Title: BT_4306 – DUF4270 domain-containing protein, Bacteroides thetaiotaomicron

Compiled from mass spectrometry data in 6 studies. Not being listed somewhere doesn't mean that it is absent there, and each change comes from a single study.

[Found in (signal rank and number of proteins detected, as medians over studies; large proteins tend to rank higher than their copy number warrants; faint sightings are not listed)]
cultured cells: no. 540 of 1900 (4 studies, 520 to 600)
cultured cells (Bacteroides thetaiotaomicron with Agathobacter rectalis): no. 670 of 2000 (1 study)

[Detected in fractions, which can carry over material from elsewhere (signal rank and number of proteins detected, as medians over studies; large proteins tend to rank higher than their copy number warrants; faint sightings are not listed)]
cultured cells, outer membrane vesicles: no. 70 of 760 (1 study)
cultured cells, membranes: no. 170 of 3200 (1 study)

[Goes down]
total membrane fraction of Bacteroides thetaiotaomicron VPI-5482 cultured anaerobically in rich medium; bamH deletion vs wild type: 96x (n=3)